# Toxoplasma gondii TGGT1_259240 (ribosomal protein RPS21)

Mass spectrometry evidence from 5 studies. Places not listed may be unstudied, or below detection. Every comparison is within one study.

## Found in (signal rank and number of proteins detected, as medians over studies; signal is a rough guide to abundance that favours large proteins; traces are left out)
  tachyzoites	rank 430 of 4400 (3 studies, 160 to 1200)
  cultured cells	rank 480 of 2600 (1 study)

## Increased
  Toxoplasma gondii infection vs uninfected — cultured human cells — quantified only in infected (n=6)